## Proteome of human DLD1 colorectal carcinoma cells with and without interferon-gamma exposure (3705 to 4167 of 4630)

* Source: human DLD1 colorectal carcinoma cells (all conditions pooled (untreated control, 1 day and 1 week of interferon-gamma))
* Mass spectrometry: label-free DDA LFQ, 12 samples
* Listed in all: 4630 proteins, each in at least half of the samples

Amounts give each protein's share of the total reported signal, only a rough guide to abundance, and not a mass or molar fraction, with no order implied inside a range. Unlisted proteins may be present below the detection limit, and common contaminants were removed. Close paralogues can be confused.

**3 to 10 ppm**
* AAR2
* ABCB7
* ABHD12
* ABR
* ACAD11
* ACOX2
* ACSL5
* ACTR3B
* ADO
* AFF4
* AGPAT3
* AIDA
* AK6
* AKAP7
* ALAD
* ALDH4A1
* ALG6
* ALG9
* ANAPC4
* ANAPC5
* APAF1
* APOBEC3C
* ARAF
* ARL2
* ARMC8
* ARMCX3
* ASCC2
* ASF1B
* ASH2L
* ASL
* ATG12
* ATG9A
* ATP6AP1
* ATP6AP2
* ATP6V0A1
* ATP6V0A2
* ATPAF1
* ATPAF2
* ATR
* B4GALT1
* BAG1
* BAG4
* BAK1
* BCAP29
* BCKDK
* BCL10
* BCL2L15
* BECN1
* BET1
* BIRC6
* BNIP3L
* BPHL
* BRK1
* BUD13
* C5orf22
* C8orf82
* CADM1
* CALCOCO2
* CARS2
* CBX8
* CCDC137
* CCDC22
* CCDC9
* CCDC97
* CCNH
* CD55
* CD99
* CDK16/CDK17
* CDK6
* CDKAL1
* CDKN2AIP
* CEMIP
* CEP170
* CFAP298
* CHD1L
* CHEK1
* CHMP3
* CHPF
* CKB
* CKS2
* CLDN7
* CLK3
* CLPTM1L
* CLU
* CMC2
* CNNM3
* COA3
* COMMD3
* COMMD8
* COMMD9
* COX7A2L
* CPPED1
* CPS1
* CRELD2
* CRLF3
* CRTC1
* CSNK1G2
* CSRP2
* CST3
* CTSA
* CXorf38
* CYP20A1
* DAGLB
* DAP
* DCAF1
* DCAF16
* DDX11L8/DDX11/DDX12P
* DEGS1
* DENND10/DENND10P1
* DERPC
* DHRS1
* DHX33
* DLGAP4
* DNAH11
* DNAJB4
* DNAJB6
* DOCK6
* DOHH
* DPH1
* DPH5
* DSN1
* DTNBP1
* DUS3L
* DYNC2H1
* EARS2
* ECE1
* ECE2/EEF1AKMT4-ECE2
* ECSIT
* EI24
* EIF1AD
* EIF5A2
* ELMO2
* ENDOD1
* EPHB2
* ERAL1
* ERBB2
* ERCC6L
* ERI3
* ETNK1
* EXOG
* EYA3
* FADD
* FAM234A
* FAM83B
* FARS2
* FASTKD2
* FBXO21
* FCSK
* FERMT1
* FHIT
* FLYWCH2
* FNBP4
* FRMD8
* FRYL
* FTL
* GABPA
* GALNT2
* GALNT6
* GBA1
* GCC1
* GGCX
* GGPS1
* GLB1L2
* GNAI1
* GNB1L
* GOLM2
* GOLPH3L
* GPALPP1
* GPR89B/GPR89A
* GTF2E2
* GTF2H4
* GTPBP10
* HARS2
* HAUS7
* HDAC4
* HIF1AN
* HIP1
* HIP1R
* HIRIP3
* HMG20A
* HOOK3
* HOXB9
* HPCAL1/HPCA
* HPF1
* HSPA12A
* IFIH1
* IMPA2
* INIP
* INTS6
* IRAK4
* IRF6
* KCT2
* KDM5C
* KEAP1
* KIF11
* KIF1B
* KIF1C
* KYAT1
* LDAH
* LETMD1
* LHPP
* LIMCH1
* LIPA
* LNPK
* LONP2
* LRCH1
* LRRC8A
* LRRFIP2
* LTN1
* LYRM2
* MADD
* MAN1A2
* MAP2K4
* MAP3K20
* MAPK13
* MAPKAPK3
* MARK3
* MAX
* MBD3
* MCRIP1
* MED16
* MED20
* MED24
* MED4
* MED6
* MEPCE
* METTL5
* MFN2
* MGAT1
* MINDY3
* MPC2
* MPP7
* MRFAP1
* MRM1
* MRPL14
* MRPL17
* MRPL23
* MRPL32
* MRPL53
* MRPS10
* MRPS11
* MRPS33
* MRTFB
* MSRA
* MT-CO3
* MT-ND4
* MTA3
* MTFP1
* MVB12A
* MYL6B
* MYO19
* NAA80
* NBAS
* NBEAL2
* NCDN
* NCKIPSD
* NCOA7
* NCR3LG1
* NDUFA3
* NDUFB6
* NDUFS4
* NEBL
* NEDD4
* NEK7
* NFATC2IP
* NFYA
* NHEJ1
* NOL8
* NOS1AP
* NPEPL1
* NSMCE1
* NSMCE4A
* NSRP1
* NSUN4
* NT5DC2
* NT5DC3
* NUDT1
* NUDT14
* NUDT6
* OAS1
* ORC1
* ORC2
* OSBPL2
* OSTF1
* OTULIN
* OVCA2
* PACSIN3
* PBRM1
* PBXIP1
* PCDH1
* PCF11
* PDE6D
* PDRG1
* PEX1
* PEX16
* PGPEP1
* PHAX
* PHC2
* PIGO
* PIGS
* PIP4K2B
* PLCG1
* PLEKHA2
* PMF1
* POLR1F
* POLR2J/POLR2J3/POLR2J2
* POLR2M
* POLR3C
* PON2
* POP4
* POU2F1/POU2F3/POU2F2
* PPM1F
* PPOX
* PPP1R21
* PPP1R9B
* PPP2R5C
* PPP3R1
* PRKACB
* PROCR
* PRORP
* PRPF39
* QRSL1
* RAB29
* RAB43
* RABGEF1
* RABL3
* RACGAP1
* RAF1
* RALGAPB
* RAPH1
* RARS2
* RBBP9
* RBFOX2
* RBIS
* RBM45
* RBMXL1
* RFX1
* RGS10
* RHBDD2
* RHBDF2
* RICTOR
* RIOK1
* RIOX1
* RMND1
* RNASEH2C
* RNASET2
* RNF181
* RPP25L
* RTN4IP1
* RUNX2
* SAP130
* SCAF1
* SDHAF2
* SDHC
* SEPTIN6
* SERINC1
* SH3BGRL2
* SHOC2
* SIL1
* SIPA1L1
* SLC1A4
* SLC25A20
* SLC25A32
* SLC27A4
* SLC30A9
* SLC35F2
* SLC44A2
* SLC4A7
* SLC67A1
* SLX9
* SMAP2
* SMG1
* SMG9
* SMN1
* SNAPIN
* SNX17
* SORT1
* SOWAHC
* SP1
* SP110
* SPG21
* SS18
* STAG1
* STARD10
* STK3
* STRIP1
* STX16
* STX3
* SUDS3
* SURF1
* SWAP70
* SYF2
* TAB1
* TAF6
* TAMM41
* TARBP2
* TASOR
* TBC1D2
* TBC1D22A
* TBC1D8B
* TCEAL4
* TENT4B
* TFCP2
* THOC7
* TIA1
* TIMM29
* TIMP3
* TMA16
* TMED8
* TMEM120A
* TMEM126A
* TMEM141
* TMEM177
* TMEM179B
* TMEM63B
* TMLHE
* TMUB2
* TNPO2
* TOM1L1
* TP53
* TPRG1L
* TPRKB
* TPRN
* TRAPPC5
* TRIM16
* TRIM32
* TRMT11
* TSEN15
* TSPAN13
* TSPAN8
* TTC39B
* TTF2
* TUBA4A
* TUBGCP4
* TXN2
* TXNRD3
* TYSND1
* UBE2J1
* UBE2Q1
* UBE2T
* UBR1
* UBR7
* UEVLD
* UNG
* USP11
* USP36
* USP4
* VPS11
* VPS13A
* VPS26B
* VPS33A
* VPS37A
* VPS37B
* WAC
* WDR45B
* WRAP73
* YIPF6
* ZC3H7B
* ZFAND1
* ZMYM2
* ZMYND8
* ZNF787
* ZZEF1